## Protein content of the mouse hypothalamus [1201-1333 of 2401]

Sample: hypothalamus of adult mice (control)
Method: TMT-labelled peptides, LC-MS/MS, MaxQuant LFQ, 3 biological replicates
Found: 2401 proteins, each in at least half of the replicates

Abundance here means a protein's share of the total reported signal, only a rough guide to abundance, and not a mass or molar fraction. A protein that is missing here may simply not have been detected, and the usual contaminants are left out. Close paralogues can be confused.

1201. Hnrnph2 – Heterogeneous nuclear ribonucleoprotein H2 | 0.011%
1202. Arl6ip5 – PRA1 family protein 3 | 0.011%
1203. Dpp10 – Inactive dipeptidyl peptidase 10 | 0.011%
1204. Psmd12 – 26S proteasome non-ATPase regulatory subunit 12 | 0.011%
1205. Mapre1 – Microtubule-associated protein RP/EB family member 1 | 0.011%
1206. Acyp1 – Acylphosphatase-1 | 0.011%
1207. Mtnd1 – NADH-ubiquinone oxidoreductase chain 1 | 0.011%
1208. Tln2 – Talin-2 | 0.011%
1209. Hsbp1 – Heat shock factor-binding protein 1 | 0.011%
1210. Stx7 – Syntaxin-7 | 0.011%
1211. Cops4 – COP9 signalosome complex subunit 4 | 0.011%
1212. Lmnb2 – Lamin-B2 | 0.011%
1213. Ppp1ca – Serine/threonine-protein phosphatase PP1-alpha catalytic subunit | 0.011%
1214. G3bp2 – Ras GTPase-activating protein-binding protein 2 | 0.011%
1215. Sf3b3 – Splicing factor 3B subunit 3 | 0.011%
1216. Naprt – Nicotinate phosphoribosyltransferase | 0.011%
1217. Abi2 – Abl interactor 2 | 0.011%
1218. Psmb7 – Proteasome subunit beta type-7 | 0.011%
1219. Pdcd6ip – Programmed cell death 6-interacting protein | 0.011%
1220. Grk2 – Beta-adrenergic receptor kinase 1 | 0.011%
1221. Ptpn11 – Tyrosine-protein phosphatase non-receptor type 11 | 0.011%
1222. Capn2 – Calpain-2 catalytic subunit | 0.011%
1223. Actn4 – Alpha-actinin-4 | 0.011%
1224. Pls3 – Plastin-3 | 0.011%
1225. Psmb6 – Proteasome subunit beta type-6 | 0.011%
1226. Plcxd3 – PI-PLC X domain-containing protein 3 | 0.011%
1227. Septin2 – Septin-2 | 0.011%
1228. Erlin2 – Erlin-2 | 0.011%
1229. Cmbl – Carboxymethylenebutenolidase homolog | 0.011%
1230. Comtd1 – Catechol O-methyltransferase domain-containing protein 1 | 0.011%
1231. Clu – Clusterin | 0.011%
1232. Pdcd6 – Programmed cell death protein 6 | 0.011%
1233. Rpn1 – Dolichyl-diphosphooligosaccharide--protein glycosyltransferase subunit 1 | 0.011%
1234. Ewsr1 – RNA-binding protein EWS | 0.011%
1235. Ppm1e – Protein phosphatase 1E | 0.011%
1236. Glrx3 – Glutaredoxin-3 | 0.011%
1237. Srsf4/Srsf6 – Serine/arginine-rich splicing factor 4 | 0.011%
1238. Abhd10 – Palmitoyl-protein thioesterase ABHD10, mitochondrial | 0.011%
1239. Tmed2 – Transmembrane emp24 domain-containing protein 2 | 0.01%
1240. Tmem65 – Transmembrane protein 65 | 0.01%
1241. Fkbp3 – Peptidyl-prolyl cis-trans isomerase FKBP3 | 0.01%
1242. Ckap5 – Cytoskeleton-associated protein 5 | 0.01%
1243. Ppp2r5e – Serine/threonine-protein phosphatase 2A 56 kDa regulatory subunit epsilon isoform | 0.01%
1244. Scp2 – Sterol carrier protein 2 | 0.01%
1245. Myadm – Myeloid-associated differentiation marker | 0.01%
1246. Stx12 – Syntaxin-12 | 0.01%
1247. Kars1 – Lysine--tRNA ligase | 0.01%
1248. Usp9x – Ubiquitin carboxyl-terminal hydrolase 9X | 0.01%
1249. Brk1 – Protein BRICK1 | 0.01%
1250. Syncrip – Heterogeneous nuclear ribonucleoprotein Q | 0.01%
1251. Tbca – Tubulin-specific chaperone A | 0.01%
1252. Lin7a – Protein lin-7 homolog A | 0.01%
1253. Cenpv – Centromere protein V | 0.01%
1254. Wasf1 – Actin-binding protein WASF1 | 0.01%
1255. Cntnap2 – Contactin-associated protein-like 2 | 0.01%
1256. Gmpr – GMP reductase 1 | 0.01%
1257. Scamp3 – Secretory carrier-associated membrane protein 3 | 0.01%
1258. Aldh1b1 – Aldehyde dehydrogenase X, mitochondrial | 0.01%
1259. Hnrnpc – Heterogeneous nuclear ribonucleoproteins C1/C2 | 0.01%
1260. Pdia4 – Protein disulfide-isomerase A4 | 0.01%
1261. Kpna4 – Importin subunit alpha-3 | 0.01%
1262. Gmps – GMP synthase [glutamine-hydrolyzing] | 0.01%
1263. Psmb2 – Proteasome subunit beta type-2 | 0.01%
1264. Opa3 – Optic atrophy 3 protein homolog | 0.01%
1265. Glrx5 – Glutaredoxin-related protein 5, mitochondrial | 0.01%
1266. Rpl38 – Large ribosomal subunit protein eL38 | 0.01%
1267. Adcyap1r1 – Pituitary adenylate cyclase-activating polypeptide type I receptor | 0.01%
1268. Mfn2 – Mitofusin-2 | 0.01%
1269. Cdipt – CDP-diacylglycerol--inositol 3-phosphatidyltransferase | 0.01%
1270. Snd1 – Staphylococcal nuclease domain-containing protein 1 | 0.01%
1271. Snrpd3 – Small nuclear ribonucleoprotein Sm D3 | 0.01%
1272. Afg3l2 – Mitochondrial inner membrane m-AAA protease component AFG3L2 | 0.01%
1273. Sugt1 – Protein SGT1 homolog | 0.0099%
1274. Mtch1 – Mitochondrial carrier homolog 1 | 0.0099%
1275. Nap1l5 – Nucleosome assembly protein 1-like 5 | 0.0099%
1276. Nt5dc3 – 5'-nucleotidase domain-containing protein 3 | 0.0099%
1277. Cab39 – Calcium-binding protein 39 | 0.0099%
1278. Mat2a – S-adenosylmethionine synthase isoform type-2 | 0.0099%
1279. Caskin1 – Caskin-1 | 0.0099%
1280. Psmc3 – 26S proteasome regulatory subunit 6A | 0.0098%
1281. Picalm – Phosphatidylinositol-binding clathrin assembly protein | 0.0098%
1282. Osbp – Oxysterol-binding protein 1 | 0.0098%
1283. Hp1bp3 – Heterochromatin protein 1-binding protein 3 | 0.0098%
1284. Usp14 – Ubiquitin carboxyl-terminal hydrolase 14 | 0.0098%
1285. Rps15 – Small ribosomal subunit protein uS19 | 0.0098%
1286. Psmd4 – 26S proteasome non-ATPase regulatory subunit 4 | 0.0098%
1287. Ap1g1 – AP-1 complex subunit gamma-1 | 0.0098%
1288. Pithd1 – PITH domain-containing protein 1 | 0.0098%
1289. Rps24 – Small ribosomal subunit protein eS24 | 0.0098%
1290. Tomm40 – Mitochondrial import receptor subunit TOM40 homolog | 0.0098%
1291. Itsn1 – Intersectin-1 | 0.0098%
1292. Adgrl1 – Adhesion G protein-coupled receptor L1 | 0.0098%
1293. Ipo7 – Importin-7 | 0.0098%
1294. Pafah1b3 – Platelet-activating factor acetylhydrolase IB subunit alpha1 | 0.0097%
1295. Brsk1 – Serine/threonine-protein kinase BRSK1 | 0.0097%
1296. Nagk – N-acetyl-D-glucosamine kinase | 0.0097%
1297. Csnk2a2 – Casein kinase II subunit alpha' | 0.0097%
1298. Tpm1 – Tropomyosin alpha-1 chain | 0.0097%
1299. Srsf1 – Serine/arginine-rich splicing factor 1 | 0.0097%
1300. Ufm1 – Ubiquitin-fold modifier 1 | 0.0097%
1301. Trim28 – Transcription intermediary factor 1-beta | 0.0097%
1302. Agk – Acylglycerol kinase, mitochondrial | 0.0097%
1303. Ablim2 – Actin-binding LIM protein 2 | 0.0097%
1304. Adrm1 – Proteasomal ubiquitin receptor ADRM1 | 0.0097%
1305. Fxyd6 – FXYD domain-containing ion transport regulator 6 | 0.0096%
1306. Abi1 – Abl interactor 1 | 0.0096%
1307. Fgf12/Fgf14 – Fibroblast growth factor 12 | 0.0096%
1308. Pclo – Protein piccolo | 0.0096%
1309. Sri – Sorcin | 0.0096%
1310. Aldh9a1 – 4-trimethylaminobutyraldehyde dehydrogenase | 0.0096%
1311. Svip – Small VCP/p97-interacting protein | 0.0096%
1312. Cops8 – COP9 signalosome complex subunit 8 | 0.0096%
1313. Kcna2 – Potassium voltage-gated channel subfamily A member 2 | 0.0096%
1314. Rheb – GTP-binding protein Rheb | 0.0096%
1315. Hars1 – Histidine--tRNA ligase, cytoplasmic | 0.0095%
1316. Serpina3k – Serine protease inhibitor A3K | 0.0095%
1317. Mpi – Mannose-6-phosphate isomerase | 0.0095%
1318. Oat – Ornithine aminotransferase, mitochondrial | 0.0095%
1319. Timm44 – Mitochondrial import inner membrane translocase subunit TIM44 | 0.0095%
1320. Clasp2 – CLIP-associating protein 2 | 0.0094%
1321. Timm8a1 – Mitochondrial import inner membrane translocase subunit Tim8 A | 0.0094%
1322. Jpt1 – Jupiter microtubule associated homolog 1 | 0.0094%
1323. Rps17 – Small ribosomal subunit protein eS17 | 0.0094%
1324. Pnpo – Pyridoxine-5'-phosphate oxidase | 0.0094%
1325. Psmd1 – 26S proteasome non-ATPase regulatory subunit 1 | 0.0094%
1326. Gsto1 – Glutathione S-transferase omega-1 | 0.0094%
1327. Arl3 – ADP-ribosylation factor-like protein 3 | 0.0094%
1328. Pgls – 6-phosphogluconolactonase | 0.0094%
1329. Dmtn – Dematin | 0.0094%
1330. Slc25a25 – Mitochondrial adenyl nucleotide antiporter SLC25A25 | 0.0094%
1331. Mff – Mitochondrial fission factor | 0.0093%
1332. Fam162a – Protein FAM162A | 0.0093%
1333. Ube2k – Ubiquitin-conjugating enzyme E2 K | 0.0093%